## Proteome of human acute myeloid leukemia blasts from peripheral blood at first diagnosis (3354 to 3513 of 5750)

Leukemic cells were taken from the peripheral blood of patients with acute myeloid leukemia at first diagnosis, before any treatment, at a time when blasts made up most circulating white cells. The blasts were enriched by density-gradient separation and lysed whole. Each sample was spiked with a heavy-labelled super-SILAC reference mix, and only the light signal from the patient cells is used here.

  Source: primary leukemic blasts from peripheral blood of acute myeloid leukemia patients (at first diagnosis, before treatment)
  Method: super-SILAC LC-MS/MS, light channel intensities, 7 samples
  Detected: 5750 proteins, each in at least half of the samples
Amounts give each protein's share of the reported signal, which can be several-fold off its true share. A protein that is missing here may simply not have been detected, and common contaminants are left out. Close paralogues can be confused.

rank	gene name	protein	amount (ppm)	detected in
3354	PTRHD1	Putative peptidyl-tRNA hydrolase PTRHD1	12	7/7
3355	LANCL2	LanC-like protein 2	12	7/7
3356	NRF1	Nuclear respiratory factor 1	12	7/7
3357	BRD2	Bromodomain-containing protein 2	12	7/7
3358	GLA	Alpha-galactosidase A	12	7/7
3359	EHHADH	Peroxisomal bifunctional enzyme	12	7/7
3360	POLR3A	DNA-directed RNA polymerase III subunit RPC1	12	7/7
3361	PIH1D1	PIH1 domain-containing protein 1	11	7/7
3362	WDR74	WD repeat-containing protein 74	11	7/7
3363	TCF12	Transcription factor 12	11	7/7
3364	GRK6	G protein-coupled receptor kinase 6	11	7/7
3365	SNRNP27	U4/U6.U5 small nuclear ribonucleoprotein 27 kDa protein	11	7/7
3366	BRAT1	Integrator complex assembly factor BRAT1	11	7/7
3367	TMBIM6	Bax inhibitor 1	11	7/7
3368	LRRC8C	Volume-regulated anion channel subunit LRRC8C	11	7/7
3369	SPATA20	Spermatogenesis-associated protein 20	11	7/7
3370	RIN3	Ras and Rab interactor 3	11	7/7
3371	PMM2	Phosphomannomutase 2	11	7/7
3372	EMC4	ER membrane protein complex subunit 4	11	7/7
3373	RSBN1	Lysine-specific demethylase 9	11	7/7
3374	FADS2	Acyl-CoA 6-desaturase	11	7/7
3375	ORC4	Origin recognition complex subunit 4	11	7/7
3376	GOLIM4	Golgi integral membrane protein 4	11	7/7
3377	UFSP2	Ufm1-specific protease 2	11	7/7
3378	MRPL32	Large ribosomal subunit protein bL32m	11	7/7
3379	VPS4A	Vacuolar protein sorting-associated protein 4A	11	7/7
3380	INTS11	Integrator complex subunit 11	11	7/7
3381	SEC24D	Protein transport protein Sec24D	11	7/7
3382	NUFIP2	FMR1-interacting protein NUFIP2	11	7/7
3383	STK38	Serine/threonine-protein kinase 38	11	6/7
3384	ELMOD2	ELMO domain-containing protein 2	11	7/7
3385	WASHC3	WASH complex subunit 3	11	7/7
3386	MOB3A	MOB kinase activator 3A	11	7/7
3387	ARHGEF7	Rho guanine nucleotide exchange factor 7	11	7/7
3388	YTHDF2	YTH domain-containing family protein 2	11	7/7
3389	UBL5	Ubiquitin-like protein 5	11	7/7
3390	GSE1	Genetic suppressor element 1	11	7/7
3391	MRPL41	Large ribosomal subunit protein mL41	11	7/7
3392	VTI1B	Vesicle transport through interaction with t-SNAREs homolog 1B	11	7/7
3393	ICE1	Little elongation complex subunit 1	11	6/7
3394	CMC1	COX assembly mitochondrial protein homolog	11	7/7
3395	CLYBL	Citramalyl-CoA lyase, mitochondrial	11	7/7
3396	ZMYM2	Zinc finger MYM-type protein 2	11	7/7
3397	GSTM2	Glutathione S-transferase Mu 2	11	7/7
3398	PRKCH	Protein kinase C eta type	11	7/7
3399	CHMP1A	Charged multivesicular body protein 1a	11	7/7
3400	MECR	Enoyl-[acyl-carrier-protein] reductase, mitochondrial	11	7/7
3401	PRDM16	Histone-lysine N-methyltransferase PRDM16	11	6/7
3402	TRAPPC10	Trafficking protein particle complex subunit 10	11	7/7
3403	TAF4	Transcription initiation factor TFIID subunit 4	11	7/7
3404	MIER1	Mesoderm induction early response protein 1	11	7/7
3405	COMMD5	COMM domain-containing protein 5	11	7/7
3406	EXOC2	Exocyst complex component 2	11	7/7
3407	TMEM30A	Cell cycle control protein 50A	11	7/7
3408	REPS1	RalBP1-associated Eps domain-containing protein 1	11	7/7
3409	DNAJC5	DnaJ homolog subfamily C member 5	11	7/7
3410	UHRF2	E3 ubiquitin-protein ligase UHRF2	11	7/7
3411	LIG1	DNA ligase 1	11	7/7
3412	EIF4G3	Eukaryotic translation initiation factor 4 gamma 3	11	7/7
3413	DDI2	Protein DDI1 homolog 2	11	7/7
3414	DCAKD	Dephospho-CoA kinase domain-containing protein	11	7/7
3415	AK4	Adenylate kinase 4, mitochondrial	11	7/7
3416	BCKDK	Branched-chain alpha-ketoacid dehydrogenase kinase	11	7/7
3417	DYNC1LI2	Cytoplasmic dynein 1 light intermediate chain 2	11	6/7
3418	GTF2E1	General transcription factor IIE subunit 1	11	7/7
3419	HTT	Huntingtin	11	7/7
3420	CIAO2B	Cytosolic iron-sulfur assembly component 2B	11	7/7
3421	VPS39	Vam6/Vps39-like protein	11	7/7
3422	CTNND1	Catenin delta-1	11	7/7
3423	JPT1	Jupiter microtubule associated homolog 1	11	7/7
3424	RDH13	Retinol dehydrogenase 13	11	7/7
3425	AASDH	Beta-alanine-activating enzyme	11	7/7
3426	IRAG1	Inositol 1,4,5-triphosphate receptor associated 1	11	6/7
3427	METTL14	N(6)-adenosine-methyltransferase non-catalytic subunit METTL14	11	7/7
3428	TAF5	Transcription initiation factor TFIID subunit 5	11	7/7
3429	EXOC5	Exocyst complex component 5	11	7/7
3430	RTF2	Replication termination factor 2	11	7/7
3431	BRK1	Protein BRICK1	11	7/7
3432	MT-ND1	NADH-ubiquinone oxidoreductase chain 1	11	7/7
3433	VPS36	Vacuolar protein-sorting-associated protein 36	11	7/7
3434	HINT3	Adenosine 5'-monophosphoramidase HINT3	11	7/7
3435	DENND1A	DENN domain-containing protein 1A	11	7/7
3436	SLC27A4	Long-chain fatty acid transport protein 4	11	7/7
3437	CBR4	3-oxoacyl-[acyl-carrier-protein] reductase	11	7/7
3438	XRCC4	DNA repair protein XRCC4	11	7/7
3439	BMI1	Polycomb complex protein BMI-1	11	7/7
3440	RPS6KA4	Ribosomal protein S6 kinase alpha-4	11	7/7
3441	PPAN	Suppressor of SWI4 1 homolog	11	7/7
3442	CRYZL1	Quinone oxidoreductase-like protein 1	11	7/7
3443	CST7	Cystatin-F	11	7/7
3444	C11orf68	UPF0696 protein C11orf68	11	7/7
3445	CDK7	Cyclin-dependent kinase 7	11	7/7
3446	RABL6	Rab-like protein 6	11	7/7
3447	NOL8	Nucleolar protein 8	11	7/7
3448	CCNL2	Cyclin-L2	11	6/7
3449	FAM3C	Protein FAM3C	11	7/7
3450	NDUFC2/NDUFC2-KCTD14	NADH dehydrogenase [ubiquinone] 1 subunit C2	11	7/7
3451	PRKAB1	5'-AMP-activated protein kinase subunit beta-1	11	6/7
3452	MTRES1	Mitochondrial transcription rescue factor 1	11	7/7
3453	TAF9	Transcription initiation factor TFIID subunit 9	11	7/7
3454	NADSYN1	Glutamine-dependent NAD(+) synthetase	11	7/7
3455	PACS1	Phosphofurin acidic cluster sorting protein 1	11	7/7
3456	ITPR3	Inositol 1,4,5-trisphosphate-gated calcium channel ITPR3	11	7/7
3457	BLOC1S1	Biogenesis of lysosome-related organelles complex 1 subunit 1	11	7/7
3458	ARHGAP18	Rho GTPase-activating protein 18	11	6/7
3459	ASF1A	Histone chaperone ASF1A	11	7/7
3460	SCAF1	Splicing factor, arginine/serine-rich 19	11	7/7
3461	FOXRED1	FAD-dependent oxidoreductase domain-containing protein 1	11	7/7
3462	SLFN5	Schlafen family member 5	11	7/7
3463	GATD1	Glutamine amidotransferase-like class 1 domain-containing protein 1	11	7/7
3464	SEPHS2	Selenide, water dikinase 2	10	7/7
3465	PDE4DIP	Myomegalin	10	7/7
3466	LMAN2L	VIP36-like protein	10	7/7
3467	CD81	CD81 antigen	10	7/7
3468	CPSF4	Cleavage and polyadenylation specificity factor subunit 4	10	7/7
3469	NDRG3	Protein NDRG3	10	7/7
3470	MICU2	Calcium uptake protein 2, mitochondrial	10	7/7
3471	IPO8	Importin-8	10	7/7
3472	CAAP1	Caspase activity and apoptosis inhibitor 1	10	7/7
3473	PTMS	Parathymosin	10	6/7
3474	USP11	Ubiquitin carboxyl-terminal hydrolase 11	10	7/7
3475	CHD8	Chromodomain-helicase-DNA-binding protein 8	10	7/7
3476	CCDC86	Coiled-coil domain-containing protein 86	10	7/7
3477	LYRM7	Complex III assembly factor LYRM7	10	7/7
3478	UBE2J1	Ubiquitin-conjugating enzyme E2 J1	10	7/7
3479	TRAPPC5	Trafficking protein particle complex subunit 5	10	7/7
3480	ITGB5	Integrin beta-5	10	7/7
3481	CSTB	Cystatin-B	10	6/7
3482	ARSD	Arylsulfatase D	10	7/7
3483	DCTD	Deoxycytidylate deaminase	10	7/7
3484	ISCU	Iron-sulfur cluster assembly enzyme ISCU	10	7/7
3485	EXOSC1	Exosome complex component CSL4	10	7/7
3486	PDCL3	Phosducin-like protein 3	10	7/7
3487	IL18	Interleukin-18	10	6/7
3488	TMSB10	Thymosin beta-10	10	5/7
3489	METTL13	eEF1A lysine and N-terminal methyltransferase	10	7/7
3490	POLR2J/POLR2J3/POLR2J2	DNA-directed RNA polymerase II subunit RPB11-a	10	7/7
3491	EHBP1	EH domain-binding protein 1	10	7/7
3492	ALOX5	Polyunsaturated fatty acid 5-lipoxygenase	10	7/7
3493	QPRT	Nicotinate-nucleotide pyrophosphorylase [carboxylating]	10	6/7
3494	TACC1	Transforming acidic coiled-coil-containing protein 1	10	7/7
3495	RBM6	RNA-binding protein 6	10	7/7
3496	CXXC1	CXXC-type zinc finger protein 1	10	7/7
3497	TGOLN2	Trans-Golgi network integral membrane protein 2	10	7/7
3498	TBCD	Tubulin-specific chaperone D	10	7/7
3499	COIL	Coilin	10	7/7
3500	MRPL57	Large ribosomal subunit protein mL63	10	7/7
3501	BAG1	BAG family molecular chaperone regulator 1	10	7/7
3502	INTS15	Integrator complex subunit 15	10	7/7
3503	MTIF3	Translation initiation factor IF-3, mitochondrial	10	7/7
3504	HECTD3	E3 ubiquitin-protein ligase HECTD3	10	7/7
3505	BRPF1	Peregrin	10	7/7
3506	GADD45GIP1	Large ribosomal subunit protein mL64	10	7/7
3507	SLC35B2	Adenosine 3'-phospho 5'-phosphosulfate transporter 1	10	7/7
3508	UBE2E1	Ubiquitin-conjugating enzyme E2 E1	10	7/7
3509	SPI1	Transcription factor PU.1	10	7/7
3510	SNF8	Vacuolar-sorting protein SNF8	10	7/7
3511	RANBP9	Ran-binding protein 9	10	7/7
3512	MED4	Mediator of RNA polymerase II transcription subunit 4	10	7/7
3513	CEP170	Centrosomal protein of 170 kDa	10	7/7